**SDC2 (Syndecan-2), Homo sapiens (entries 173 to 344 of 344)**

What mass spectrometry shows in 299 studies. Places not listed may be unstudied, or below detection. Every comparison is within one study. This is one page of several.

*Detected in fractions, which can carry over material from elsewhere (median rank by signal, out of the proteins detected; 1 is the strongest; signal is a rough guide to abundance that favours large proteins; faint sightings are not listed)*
ASC52telo cells, extracellular vesicles | rank 540 of 3700 (1 study)
OVCAR-8 cells, cell surface | rank 340 of 1300 (1 study)
HEK293T cells, extracellular vesicles | rank 480 of 2500 (1 study)
ARPE-19 cells, early endosomes | rank 510 of 2600 (1 study)
RS4;11 cells, cell surface | rank 660 of 2400 (1 study)
SK-N-BE(2)-C cells, plasma membrane | rank 1300 of 4900 (1 study)
LAPC-4 cells, extracellular vesicles | rank 1600 of 5600 (1 study)

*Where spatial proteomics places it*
plasma membrane | Flp-In 293 cells, HFFF2 cells, liver, HEK293 cells, SGBS adipocytes, SGBS preadipocytes, iNeurons

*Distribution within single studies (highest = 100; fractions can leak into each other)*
bone cancer cell lines 100, ovary cancer cell lines 67, central nervous system cancer cell lines 63, soft tissue cancer cell lines 57, down to biliary tract cancer cell lines 3
HCC1569 cells 100, BT-549 cells 25, LCC2 cells 17, HCC1187 cells 13, down to SK-BR-3 cells 8
MDA-MB-157 cells 100, CAL-51 cells 75, HCC1143 cells 67, HCC38 cells 39, down to BT-20 cells 17
HCC1599 cells 100, BT-549 cells 19, SUM185PE cells 16, MDA-MB-231 cells 12, down to HCC2157 cells 9
embryonic stem cells 100, embryoid bodies 58, foreskin fibroblasts 51
Caki-1 cells 100, ACHN cells 55, Caki-2 cells 25
COG-LL-355h cells 100, SEM cells 33, CCRF-SB cells 27, 380 cells 22, down to COG-LL-332h cells 3
RPE1 cells 100, U2OS cells 84, HEK293T cells 31, HCT116 cells 3
SNU-182 cells 100, HepG2 cells 48, Huh7 cells 44, Hep3B cells 32, down to HLF cells 6
LPS141 cells 100
SNU-182 cells 100, HepG2 cells 48, Huh7 cells 44, PH5CM-LTb1 cells 40, down to HLF cells 6
OVSAHO cells 100, CaOV3 cells 32, IGROV1 cells 32, KURAMOCHI cells 31, down to ES-2 cells 13
fractions of HEK293T cells: REEP5-positive ER membrane vesicles 100, microsomes 37, whole 17

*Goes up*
human A375 melanoma cells | JNK-IN-8 (5 µM, 24 h) vs untreated | 2.6× (n=3)
human A375 melanoma cells | gemcitabine plus JNK-IN-8 vs gemcitabine alone | 1.9× (n=3)
human A673 Ewing sarcoma cells | 3D culture vs 2D adherent culture, control shGFP cells | 1.3× (n=3)
human A673 Ewing sarcoma cells with doxycycline-inducible EWSR1-FLI1 shRNA | doxycycline-induced EWSR1-FLI1 knockdown vs untreated | 1.6× (n=3)
extracellular vesicles isolated from human amniotic fluid | term vs second trimester gestation | 3.2× (n=6)
differentiated polarized monolayers of human ARPE-19 cells | LPS (24 h) vs untreated | 1.3× (n=3)
cultured human cells | STM METTL3 inhibitor vs DMSO | 1.4× (n=4)
normal human dermal fibroblasts cultured in vitro | conversion into adipocyte-like cells vs non-converted fibroblasts | 1.9× (n=6)
human neocortex-derived neuroepithelial stem cell cultures | 120 days of differentiation vs undifferentiated stem cells | 3.2× (n=2)
human foreskin fibroblasts (HFF) | 10 uM niclosamide vs DMSO | quantified only in Niclosamide 10 (n=3, technical repeats)
synaptosomes from postmortem human frontal cortex | C9ORF72 frontotemporal dementia vs control | 2.1× (n=10)
human GSC456 glioblastoma stem cells | YRDC knockdown vs control knockdown, both in high threonine medium | 1.8× (n=4)
human Hap1 cells | chloroquine vs untreated | 3.3× (n=2)
human Hap1 cells | chloroquine vs untreated, both DDI2 knockout | 2.7× (n=2)
left ventricular myocardium of adult women | non-peripartum cardiomyopathy vs healthy donors | 1.8× (n=4)
human HEK293 cells | AOX expression in COX6B1 knockout vs COX6B1 knockout | 1.5× (n=3)
lysosomes purified from human HEK293T cells | LYSET knockout vs wild type | 3.9× (n=3)
human HFFF-TERT fibroblasts, cell-surface glycoprotein enrichment | vaccinia virus infection (18 h) vs mock | 7.7× (n=2)
secreted proteins in serum-free conditioned medium of human HS-5 bone marrow stromal cells | LYN knockout vs wild type | quantified only in LYN KO (n=3)
human Huh7 hepatoma cells | 10 mM FAC vs untreated | 1.6× (n=4)
proliferative early-passage human IMR90 lung fibroblasts | DMAG-17 (3 days) vs untreated | 2.8× (n=3)
human hiPSC-derived Ngn2-induced neurons vs human hiPSCs | Ngn2-induced neurons (18 days) vs hiPSCs | 4.7× (n=2)
H9 human embryonic stem cells differentiating into induced neurons by NGN2 induction | day 1 vs day 0 of neuronal differentiation | 2.2× (n=2)
H9 human embryonic stem cells differentiating into induced neurons by NGN2 induction | day 2 vs day 0 of neuronal differentiation | 2.4× (n=2)
H9 human embryonic stem cells differentiating into induced neurons by NGN2 induction | day 4 vs day 0 of neuronal differentiation | 3.8× (n=2)
H9 human embryonic stem cells differentiating into induced neurons by NGN2 induction | day 6 vs day 0 of neuronal differentiation | 4× (n=2); this study has 2 more such comparisons
decellularized extracellular matrix deposited by iPSC-derived cardiac fibroblasts | pro-fibrotic conditions (no bFGF, higher seeding density) vs control (bFGF) | 3.3× (n=3)
human KOLF2.1J iPSCs differentiated into neurons in culture | day 3 of neuronal differentiation vs undifferentiated iPSCs | 1.9× (n=5)
human KOLF2.1J iPSCs differentiated into neurons in culture | day 7 of neuronal differentiation vs undifferentiated iPSCs | 3.2× (n=5)
human NGN3-inducible iPSC-derived neurons (NGN3m line) differentiated in culture | day 1 vs day 0 of doxycycline-induced NGN3 differentiation | quantified only in Day 1 (n=3)
human Ff-I01 iPSCs differentiated into hepatocyte-like cells in 2D culture | day 13 of differentiation vs day 0 iPSCs | 3.3× (n=3)
human Ff-I01 iPSCs differentiated into hepatocyte-like cells in 2D culture | day 17 of differentiation vs day 0 iPSCs | 2.7× (n=2)
human K029A melanoma cells | pitavastatin (24 h) vs DMSO | 1.3× (n=3)
human K029A melanoma cells | pitavastatin (24 h) vs DMSO, in BRAF-inhibitor resistant cells | 4.6× (n=3)
chronically BRAF-inhibitor adapted human K029A melanoma cells | pitavastatin (24 h) vs DMSO, in LacZ-expressing cells | 1.8× (n=3)
liver tissue from patients with hepatocellular carcinoma | hepatocellular carcinoma tumor vs adjacent non-tumor tissue | 5.3× (n=124)
human MDA-MB-231 breast cancer cells | palbociclib (7 days) vs DMSO, in serum-containing medium | 3.1× (n=2)
human MDA-MB-231 breast cancer cells | palbociclib (7 days) vs DMSO, serum-free medium for the last 24 h | 2.2× (n=3)
monocyte-derived myeloid cells from healthy human blood donors | CAF-induced MDSC vs immature dendritic cells | 2.7× (n=3)
human RH-1 Ewing sarcoma cells with doxycycline-inducible EWSR1-FLI1 shRNA | doxycycline-induced EWSR1-FLI1 knockdown vs untreated | 1.7× (n=3)
human RPE1 cells arrested in G1 with palbociclib | palbociclib alone (enlarged) vs palbociclib plus Torin1 for 6 days | 1.8× (n=3)
human SH-SY5Y neuroblastoma cells | heterozygous USP7 knockout vs wild type, undifferentiated | 1.8× (n=3)
human SH-SY5Y neuroblastoma cells | heterozygous USP7 knockout vs wild type, differentiated | 7.1× (n=3)
human SH-SY5Y neuroblastoma cells | FT671 vs DMSO, undifferentiated | 2.1× (n=3)
human SK-N-BE2 neuroblastoma cells | VZV infection (30 h) vs uninfected | 1.7× (n=4)
PMA-differentiated human THP-1 macrophages vs human THP-1 cells | PMA-differentiated M0 macrophages vs undifferentiated THP-1 monocytes | 1.8× (n=3)
small extracellular vesicles from human triple-negative breast cancer cells | chloroquine vs untreated, both in MAP1LC3B knockout | 1.6× (n=2)
human U-2 OS osteosarcoma cells | CPSF6 knockdown vs non-silencing control, both at 39 °C | 1.7× (n=4)
human WI-38 fibroblast cells | aging vs control | 1.9×

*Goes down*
human A1847 ovarian cancer cells | dBET6-resistant vs parental | quantified only in parental (n=4)
human A1847 ovarian cancer cells | thalidomide-degrader-resistant vs parental | quantified only in parental (n=4)
adipocytes differentiated in culture from stromal vascular fraction cells of human subcutaneous adipose tissue | rosiglitazone vs solvent control | 3.6× (n=7)
embryoid bodies differentiated from human HS980 embryonic stem cells vs human HS980 embryonic stem cells | embryoid body differentiation vs undifferentiated stem cells | 1.7× (n=3)
human fibroblast cells | Sendai virus (8 h) vs uninfected | 1.3× (n=2)
human Flp-In T-REx HEK293 cells inducibly expressing V5-FLAG-tagged GCase or empty vector | L444P GCase overexpression vs empty vector | 1.5× (n=2)
human HEK293 cells | BI03058451 (1 µM, 24 h) vs DMSO | 2× (n=3)
human HEK293 cells | cycloheximide (100 µg/ml, 24 h) vs DMSO | 2.1× (n=3)
human HEK293 cells | CC-885 (1 µM, 24 h) vs DMSO | 2× (n=3)
human HEK293 cells | COX6B1 knockout vs wild type | 2.5× (n=3)
human HEK293 cells | ATP5F1B knockout vs wild type | 2× (n=3)
human HEK293 cells | SDHA knockout vs control | 1.9× (n=3)
human HEK293T cells | DMAC1 knockout vs wild type | 1.6× (n=3)
human HEK293T cells | NDUFA8 knockout vs wild type | 1.5× (n=3)
human HEK293T cells | MG132 vs DMSO in complete medium | 4.5× (n=4)
human HEK293T cells | MLN4924 vs DMSO in complete medium | 1.7× (n=4)
human HEK293T cells | MG132 vs DMSO in cysteine-free medium | 4.4× (n=4)
human HEK293T cells | MLN4924 vs DMSO in cysteine-free medium | 2.2× (n=4)
human HFF-1 foreskin fibroblasts | HCMV infection (48 h) vs mock, in wild-type cells | 4× (n=4)
human HFF-1 foreskin fibroblasts | HCMV infection (72 h) vs mock, in wild-type cells | 3.9× (n=4)
human HFFF-TERT fibroblasts | vaccinia virus 12 h vs 18 h mock | 1.6× (n=3)
human HFFF-TERT fibroblasts | vaccinia virus 18 h vs 18 h mock | 2× (n=3)
cell surface of human HF-TERT fibroblasts infected with HCMV for 72 h | HCMV lacking UL148 and UL148D vs wild-type HCMV | 1.7× (n=2)
human HMC3 microglial cells | narciclasine (24 h) vs DMSO | 1.5× (n=3)
human HMC3 microglial cells | Torin2 (24 h) vs DMSO | 2.2× (n=3)
human HMC3 microglia cells | PLD3 knockout vs wild type | 1.9× (n=3)
human Huh7 hepatoma cells | MERS-CoV infection (24 h) vs mock | 2.1× (n=3)
proliferative early-passage human IMR90 lung fibroblasts | Inflachromene (5 days) vs untreated | 1.7× (n=3)
proliferative early-passage human IMR90 lung fibroblasts | serum starvation (0.01% FBS, 1 day) vs complete medium | 2.5× (n=3)
human IMR90 lung fibroblasts | replicative senescent vs proliferative cells | 1.6× (n=4)
human IMR90 lung fibroblasts | replicative senescence vs proliferative, both treated with 8 uM Bortezomib for 4 h | 1.5× (n=4)
human induced pluripotent stem cells 201B7 vs human dermal fibroblasts HDF1388 in culture | iPSC 201B7 vs parental dermal fibroblasts | 35× (n=3)
small extracellular vesicles from the supernatant of human iPSC-derived astrocytes | JC polyomavirus infection (day 14) vs mock infection | 1.5× (n=4)
small extracellular vesicles from the supernatant of human iPSC-derived astrocytes | JC polyomavirus infection (day 21) vs mock infection | 1.8× (n=4)
small extracellular vesicles from the supernatant of human iPSC-derived astrocytes | JC polyomavirus infection (day 28) vs mock infection | 1.7× (n=4)
small extracellular vesicles from the supernatant of human iPSC-derived astrocytes | TNFα and IL-1β stimulation (14 days) vs unstimulated | 3.5× (n=5)
human KOLF2.1J iPSCs differentiated into neurons in culture | day 28 of neuronal differentiation vs undifferentiated iPSCs | 1.6× (n=5)
human Ff-I01 iPSCs differentiated into hepatocyte-like cells in 2D culture | day 4 of differentiation vs day 0 iPSCs | 4.6× (n=2)
human Ff-I01 iPSCs differentiated into hepatocyte-like cells in 2D culture | day 7 of differentiation vs day 0 iPSCs | 2× (n=3)
human Ff-I01 iPSCs differentiated into hepatocyte-like cells in 2D culture | day 9 of differentiation vs day 0 iPSCs | 1.7× (n=3)
human K029A melanoma cells | pitavastatin plus GGPP vs pitavastatin alone, in BRAF-inhibitor resistant cells | 3.3× (n=3)
human MCF7 breast cancer cells | long-term estrogen-deprived (LTED) vs parental, both serum-starved and unstimulated | quantified only in parental 0 min (n=3)
human MCF7 breast cancer cells | tamoxifen-resistant (TAMR) vs parental, both serum-starved and unstimulated | 1.7× (n=3)
extracellular vesicles secreted by human MOLM-14 acute myeloid leukemia cells | 100 nM crenolanib vs DMSO control | 2.4× (n=3)
extracellular vesicles secreted by human MOLM-14 acute myeloid leukemia cells | 10 nM crenolanib plus 50 nM HPI-1 vs DMSO control | 2.3× (n=3)
cell surface-enriched proteins from primary human pan-monocytes cultured overnight | IFNα2a vs untreated | 4.9× (n=2)
cell surface proteins of human OVCAR-8 ovarian cancer cells | ATG9A knockout vs sgGAL4 control | 1.7× (n=3)
human induced pluripotent stem cell-derived retinal pigment epithelium monolayers | 12 h after enzymatic dissociation vs undissociated monolayer | 1.4× (n=3)
human induced pluripotent stem cell-derived retinal pigment epithelium monolayers | 48 h after enzymatic dissociation vs undissociated monolayer | 1.3× (n=3)
human RPE1 cells arrested in G1 with palbociclib | enlarged cells vs contact-inhibited cells, both in palbociclib for 6 days | 1.4× (n=3)
in vitro differentiated human SGBS adipocytes | 10 µM TBBPS vs DMSO (4 days) | 1.6× (n=4)
in vitro differentiated human SGBS adipocytes | 10 µM TCBPS vs DMSO (8 days) | 1.7× (n=4)
human SH-SY5Y neuroblastoma cells | differentiated vs undifferentiated, wild type | 14× (n=3)
human SH-SY5Y neuroblastoma cells | retinoic acid in 10% FBS for 6 days vs undifferentiated | 2.6× (n=3)
human SH-SY5Y neuroblastoma cells | retinoic acid then retinoic acid plus TPA in 10% FBS for 6 days vs undifferentiated | 4.9× (n=3)
human SH-SY5Y neuroblastoma cells | retinoic acid in 3% FBS for 6 days vs undifferentiated | 3.4× (n=3)
human SH-SY5Y neuroblastoma cells | retinoic acid then retinoic acid plus TPA in 3% FBS for 6 days vs undifferentiated | 9.6× (n=3)
human SH-SY5Y neuroblastoma cells | differentiation for 10 days vs undifferentiated, wild type | 1.6× (n=3)
PMA-differentiated human THP-1 macrophages | MVA infection (4 h) vs mock-infected (4 h) | 1.7× (n=2)
PMA-differentiated human THP-1 macrophages | MVA infection (12 h) vs mock-infected (12 h) | 2.4× (n=2)
PMA-differentiated human THP-1 macrophages | MVA infection with cytosine arabinoside (12 h) vs mock-infected (12 h) | 2.2× (n=2)
PMA-differentiated human THP-1 macrophages | heat-inactivated MVA (12 h) vs mock-infected (12 h) | 1.8× (n=2)
human U2OS osteosarcoma cells | Nutlin-3a (24 h) vs DMSO, in parental cells | 1.9× (n=10)
human U2OS osteosarcoma cells | Nutlin-3a (24 h) vs DMSO, in RFX7 knock-out cells | 1.5× (n=10)
urine of people in living kidney transplantation | recipients 4 weeks after transplantation vs donors before transplantation | 5.4× (n=23)
tissue-engineered human veins | reconditioning with whole blood vs decellularized | 1.5× (n=15)

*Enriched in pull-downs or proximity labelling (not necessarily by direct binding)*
anti-FLAG pull-downs from human AC16 cardiomyocytes | FLAG-PLIN5(Δ461-463) pull-down vs FLAG-β-Gal pull-down | quantified only in PLIN5 Δ461-463 IP (n=3)
human cerebrospinal fluid peptides in the flow-through of mixed-mode anion exchange glycopeptide enrichment | nanoparticle set B enrichment vs no nanoparticles | 4.6× (n=2)
anti-HA pull-downs from human HEK293 cells | wild-type HA-N-MYC pull-down vs control pull-down | 2.2× (n=2)
anti-HA pull-downs from human HEK293T cells transiently expressing HA-tagged proteins | HA-PRRC2B long pull-down vs HA-mCherry control | quantified only in PRRC2B long (n=4)
anti-HA pull-downs from human HEK293T cells transiently expressing HA-tagged proteins | HA-PRRC2B short pull-down vs HA-mCherry control | quantified only in PRRC2B short (n=4)
anti-AAK1 immunoprecipitates from human hTERT RPE1 cells | anti-AAK1 IP from wild-type vs AAK1 knockout cells | 5.7× (n=4)
anti-GFP pull-downs from human MCF-7 cells expressing doxycycline-induced GFP-tagged proteins | GFP-LC3B pull-down vs GFP-3xFLAG alone | quantified only in LC3B (n=4)
streptavidin pull-downs of newly synthesized extracellular matrix proteins from human NCI-H358 lung carcinoma cells grown in decellularized rat lung scaffolds | Ac4GalNAz-labelled pull-down vs vehicle (DMSO) pull-down | quantified only in scaffold Ac4GalNAz (n=3)
streptavidin pull-downs of newly synthesized extracellular matrix proteins from human NCI-H358 lung carcinoma cell tumoroids | Ac4GalNAz-labelled pull-down vs vehicle (DMSO) pull-down | quantified only in tumoroid Ac4GalNAz (n=4)

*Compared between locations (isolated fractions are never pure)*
Homo sapiens | cultured fibroblasts vs cultured keratinocytes | quantified only in fibroblasts (n=5)
Homo sapiens | foreskin fibroblasts vs H9 embryonic stem cells | 1.3× lower (n=3)
Homo sapiens | foreskin fibroblasts vs HS980 embryonic stem cells | 1.9× lower (n=3)
Homo sapiens | HepG2 cells vs PH5CH hepatocytes | 2.1× higher (n=3)
Homo sapiens | HLE cells vs PH5CH hepatocytes | 3.4× lower (n=3)
Homo sapiens | KURAMOCHI vs OVSAHO cells | 3.3× lower (n=6)
Homo sapiens | KURAMOCHI vs NIHOVCAR3 cells | 1.6× higher (n=6)

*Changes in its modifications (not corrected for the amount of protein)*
K185 ubiquitylation (GlyGly on lysine) (P34741): left atrial appendage tissue of patients undergoing cardiac valve surgery | atrial fibrillation vs sinus rhythm | 2× higher (n=3)
K193 acetylation (P34741): human HAP1 cells | catalytically inactive HDAC2 transgene vs wild type | 1.4× lower (n=3)
K193 ubiquitylation (GlyGly on lysine) (P34741): left atrial appendage tissue of patients undergoing cardiac valve surgery | atrial fibrillation vs sinus rhythm | 5.3× higher (n=3)
K193 ubiquitination (GlyGly-lysine) (P34741): human meningeal cells derived from primary cells, cultured in vitro | TRAF7 knockdown vs GFP shRNA control | 5.7× higher (n=3)
K197 ubiquitylation (GlyGly on lysine) (P34741): left atrial appendage tissue of patients undergoing cardiac valve surgery | atrial fibrillation vs sinus rhythm | 2.8× higher (n=3)
S187 phosphorylation (P34741): human 59M ovarian cancer cells | CT45 siRNA vs control siRNA, carboplatin | quantified only in siCtrl carboplatin (n=4)
S187 phosphorylation (P34741): human BE(2)-C MYCN-amplified neuroblastoma cells | MitoQ vs untreated | 3.4× lower (n=3)
S187 phosphorylation (P34741): human BE(2)-C MYCN-amplified neuroblastoma cells | vincristine vs untreated | 1.9× lower (n=3)
S187 phosphorylation (P34741): human retinal pigment epithelial cells | USP7 inhibitor (2 h) vs untreated | 1.3× higher (n=3)
S187 phosphorylation (P34741): human retinal pigment epithelial cells | USP7 inhibitor (4 h) vs untreated | 1.6× higher (n=2)
S187 phosphorylation (P34741): human RPE1 epithelial cells | DYRK1B-SFB overexpression (doxycycline, 36 h) vs DYRK1B control line | 3.8× higher (n=2)
S187 phosphorylation (P34741): human RPE-1 retinal pigment epithelial cells | DYRK1A(WT)-SFB overexpression vs parental | 3.3× higher (n=4)
S187 phosphorylation (P34741): human RPE-1 retinal pigment epithelial cells | kinase-dead DYRK1A(K188R)-SFB vs wild-type DYRK1A-SFB overexpression | 2.7× lower (n=4)
S187 phosphorylation (P34741): human pluripotent stem cells differentiating into cerebral organoids | 4 days vs 0 min of differentiation | 5.5× higher (n=4)
S187 phosphorylation (P34741): human pluripotent stem cells differentiating into cerebral organoids | 8 days vs 0 min of differentiation | 10× higher (n=4)
S187 phosphorylation (P34741): human U251 glioblastoma cells | 10 µM ALGERNON (72 h) vs untreated | 1.6× higher (n=4)
S188 phosphorylation (P34741): human pluripotent stem cells differentiating into cerebral organoids | 1 day vs 0 min of differentiation | 2× higher (n=4)
S188 phosphorylation (P34741): human pluripotent stem cells differentiating into cerebral organoids | 4 days vs 0 min of differentiation | 8× higher (n=4)
S188 phosphorylation (P34741): human pluripotent stem cells differentiating into cerebral organoids | 8 days vs 0 min of differentiation | 19× higher (n=4)
Y191 phosphorylation (P34741): human OVCAR-8 ovarian cancer cells | brigatinib (2.5 µM, 24 h) vs untreated | 1.9× higher (n=3)